## Mx1 Interferon-induced GTP-binding protein Mx1, Mus musculus

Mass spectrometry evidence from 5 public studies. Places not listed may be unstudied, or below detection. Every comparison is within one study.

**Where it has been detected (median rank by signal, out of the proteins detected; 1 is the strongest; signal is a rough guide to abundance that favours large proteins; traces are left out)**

- spermatogonia: no. 2500 of 7300 (1 study)
- round spermatids: no. 3400 of 7000 (1 study)
- spermatocytes: no. 4100 of 7000 (1 study)

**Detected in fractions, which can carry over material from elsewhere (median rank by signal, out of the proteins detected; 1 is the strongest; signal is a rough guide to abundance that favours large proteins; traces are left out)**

- cerebral cortex, synaptoneurosomes: no. 570 of 2300 (1 study)

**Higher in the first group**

- LPS (24 h) vs untreated, wild type, in bone marrow-derived macrophages from mice: 5.1× (n=3)
- early diplotene vs late pachytene spermatocytes, in sorted male germ cells from mouse testis: 2.3× (n=3)

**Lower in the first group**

- LPS plus dexamethasone vs LPS alone (24 h), in bone marrow-derived macrophages differentiated in vitro with M-CSF from C57BL/6J mice: 26× (n=4)
- APP NL-G-F knock-in vs wild type, 6 months old, in CD11b-positive microglia isolated from cerebrum of mice: 2× (n=3)
- early pachytene vs zygotene spermatocytes, in sorted male germ cells from mouse testis: 1.9× (n=3)